**Protein abundance in wild-type human HEK293 cells [1-198 of 6762]**

Wild-type HEK293 cells, a human embryonic kidney-derived line, were lysed in urea and their whole-cell proteome was measured by label-free data-independent acquisition mass spectrometry. These cells are the parental line for MFN1 and MFN2 knockouts. Mitofusins 1 and 2 are outer mitochondrial membrane GTPases that fuse mitochondria.

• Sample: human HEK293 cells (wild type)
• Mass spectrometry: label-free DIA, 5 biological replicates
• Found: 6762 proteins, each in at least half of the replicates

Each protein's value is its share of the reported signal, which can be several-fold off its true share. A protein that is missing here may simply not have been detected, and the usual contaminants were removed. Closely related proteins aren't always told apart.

H2AX [P16104]: 2%; TUBA1C [Q9BQE3]: 1.7%; H2BC12L [P57053]: 1.1%; HSP90AA1 [P07900]: 0.97%; ACTB/ACTG1 [P60709]: 0.93%; GAPDH [P04406]: 0.91%; HSPA8 [P11142]: 0.91%; HNRNPA2B1 [P22626]: 0.78%; LDHB [P07195]: 0.77%; TUBB4B [P68371]: 0.64%; SRSF3 [P84103]: 0.6%; H4C1 [P62805]: 0.59%; HNRNPU [Q00839]: 0.53%; HSPA1A/HSPA1B [P0DMV8]: 0.51%; H3-7 [Q5TEC6]: 0.51%; HNRNPC [P07910]: 0.48%; HSP90AB1 [P08238]: 0.47%; TUBB3 [Q13509]: 0.46%; EFTUD2 [Q15029]: 0.45%; PRDX1 [Q06830]: 0.45%; TUBA4A [P68366]: 0.43%; RAN [P62826]: 0.39%; CKB [P12277]: 0.39%; ENO1 [P06733]: 0.39%; PKM [P14618]: 0.37%.
H2BC26 [Q8N257]: 0.37%; SFPQ [P23246]: 0.36%; NME2 [P22392]: 0.36%; HSPD1 [P10809]: 0.35%; ATP5F1A [P25705]: 0.35%; VIM [P08670]: 0.34%; EEF1A1/EEF1A1P5 [P68104]: 0.34%; HNRNPA1 [P09651]: 0.34%; ALDOA [P04075]: 0.34%; PPIA [P62937]: 0.33%; EEF2 [P13639]: 0.32%; YWHAE [P62258]: 0.32%; PFN1 [P07737]: 0.31%; HNRNPK [P61978]: 0.3%; HSPE1 [P61604]: 0.28%; HNRNPD [Q14103]: 0.28%; SLC25A3 [Q00325]: 0.28%; TPI1 [P60174]: 0.28%; SLC25A5 [P05141]: 0.27%; PTGES3 [Q15185]: 0.27%; HNRNPH1 [P31943]: 0.26%; CALM1/CALM2/CALM3 [P0DP23]: 0.25%; RPSA [P08865]: 0.25%; NPM1 [P06748]: 0.25%; RPL22 [P35268]: 0.24%.
SRSF1 [Q07955]: 0.23%; ATP5F1B [P06576]: 0.23%; NCL [P19338]: 0.23%; H1-2 [P16403]: 0.23%; SRSF4 [Q08170]: 0.22%; RPL23 [P62829]: 0.22%; RPS7 [P62081]: 0.21%; LDHA [P00338]: 0.2%; DDX39B [Q13838]: 0.2%; LMNB1 [P20700]: 0.2%; RPL27 [P61353]: 0.19%; MDH2 [P40926]: 0.19%; TUBB [P07437]: 0.19%; RPS21 [P63220]: 0.19%; ACTA1 [P68133]: 0.18%; DDX17 [Q92841]: 0.18%; SNRPGP15/SNRPG [A8MWD9]: 0.18%; HNRNPM [P52272]: 0.17%; HSP90B1 [P14625]: 0.17%; RPL30 [P62888]: 0.17%; YWHAZ [P63104]: 0.17%; EIF4A3 [P38919]: 0.17%; PRDX3 [P30048]: 0.17%; EIF4A1 [P60842]: 0.17%; RPLP2 [P05387]: 0.17%.
RPL11 [P62913]: 0.17%; RPL7 [P18124]: 0.17%; EEF1G [P26641]: 0.17%; HSPA9 [P38646]: 0.16%; PCBP1 [Q15365]: 0.16%; RPL19 [P84098]: 0.16%; NONO [Q15233]: 0.16%; HSPA5 [P11021]: 0.16%; PTBP1 [P26599]: 0.16%; UCHL1 [P09936]: 0.16%; RPL6 [Q02878]: 0.16%; RPS13 [P62277]: 0.15%; PCBP2 [Q15366]: 0.15%; STMN1 [P16949]: 0.15%; SUMO2 [P61956]: 0.15%; RPS8 [P62241]: 0.15%; RPS9 [P46781]: 0.15%; HNRNPL [P14866]: 0.15%; DHX9 [Q08211]: 0.15%; RPS3 [P23396]: 0.15%; SNRPD3 [P62318]: 0.14%; H2AC20/H2AC18 [Q16777]: 0.14%; RPS26 [P62854]: 0.14%; PDIA3 [P30101]: 0.14%; SET [Q01105]: 0.14%.
RPS11 [P62280]: 0.14%; HNRNPR [O43390]: 0.14%; RPL12 [P30050]: 0.14%; KHSRP [Q92945]: 0.14%; MIF [P14174]: 0.14%; PHB2 [Q99623]: 0.14%; SRSF7 [Q16629]: 0.14%; CFL1 [P23528]: 0.13%; RPL31 [P62899]: 0.13%; H2AC21 [Q8IUE6]: 0.13%; RPS3A [P61247]: 0.13%; EIF5A [P63241]: 0.13%; TMPO [P42166]: 0.13%; PGAM1 [P18669]: 0.13%; PCNA [P12004]: 0.13%; GLO1 [Q04760]: 0.13%; RPL3 [P39023]: 0.13%; FASN [P49327]: 0.12%; PARP1 [P09874]: 0.12%; CS [O75390]: 0.12%; ELAVL1 [Q15717]: 0.12%; SRSF9 [Q13242]: 0.12%; RANBP1 [P43487]: 0.12%; KPNB1 [Q14974]: 0.12%; RPS18 [P62269]: 0.12%.
MYL6 [P60660]: 0.12%; TUFM [P49411]: 0.12%; PA2G4 [Q9UQ80]: 0.12%; CANX [P27824]: 0.12%; PHB1 [P35232]: 0.12%; SNRPD2 [P62316]: 0.12%; RPS20 [P60866]: 0.12%; PRDX6 [P30041]: 0.12%; CCT8 [P50990]: 0.12%; H3-3A [P84243]: 0.12%; RPS25 [P62851]: 0.12%; SHMT2 [P34897]: 0.11%; ILF3 [Q12906]: 0.11%; RPL4 [P36578]: 0.11%; ARHGDIA [P52565]: 0.11%; SNRPD1 [P62314]: 0.11%; RACK1 [P63244]: 0.11%; GPI [P06744]: 0.11%; RBBP7 [Q16576]: 0.11%; PGK1 [P00558]: 0.11%; RPS12 [P25398]: 0.11%; YWHAG [P61981]: 0.11%; RPL5 [P46777]: 0.11%; RPS23 [P62266]: 0.11%; HNRNPF [P52597]: 0.11%.
RPS15A [P62244]: 0.11%; CCT2 [P78371]: 0.11%; PARK7 [Q99497]: 0.1%; SNRPF [P62306]: 0.1%; RPL8 [P62917]: 0.1%; CCT4 [P50991]: 0.1%; U2AF2 [P26368]: 0.1%; RPS6 [P62753]: 0.1%; TAGLN2 [P37802]: 0.1%; DDX21 [Q9NR30]: 0.1%; OAT [P04181]: 0.1%; RPL36 [Q9Y3U8]: 0.1%; PPA1 [Q15181]: 0.1%; ILF2 [Q12905]: 0.099%; RPL15 [P61313]: 0.098%; BSG [P35613]: 0.098%; RPS2 [P15880]: 0.098%; RPL13A [P40429]: 0.098%; HNRNPA3 [P51991]: 0.097%; RBMX [P38159]: 0.097%; MATR3 [P43243]: 0.096%; MACROH2A1 [O75367]: 0.096%; ATP1A1 [P05023]: 0.096%; PDCD5 [O14737]: 0.095%; AHCY [P23526]: 0.095%.
U2AF1 [Q01081]: 0.095%; XRCC6 [P12956]: 0.095%; H2AZ1/H2AZ2 [P0C0S5]: 0.095%; CCT7 [Q99832]: 0.095%; VDAC1 [P21796]: 0.094%; CCT3 [P49368]: 0.094%; CALR [P27797]: 0.094%; MDH1 [P40925]: 0.094%; RPL10A [P62906]: 0.093%; LRRC59 [Q96AG4]: 0.093%; TKT [P29401]: 0.093%; PEBP1 [P30086]: 0.092%; MAGOH/MAGOHB [P61326]: 0.091%; TRIM28 [Q13263]: 0.091%; RPS14 [P62263]: 0.09%; CCT5 [P48643]: 0.09%; YBX1 [P67809]: 0.09%; VDAC2 [P45880]: 0.089%; TBCA [O75347]: 0.088%; ETFB [P38117]: 0.088%; POLD1 [P28340]: 0.088%; EIF6 [P56537]: 0.087%; SNRNP70 [P08621]: 0.087%.

Histones, tubulins, elongation factors, HSP90 and HSC70 chaperones, glycolytic enzymes and hnRNPs dominate the top of the list, as expected for a proliferating cultured cell line. The neuronal-type protein tubulin beta-3 ranks high, consistent with the known partly neuronal character of HEK293 cells. Values are each protein's share of the total measured protein signal, not absolute amounts.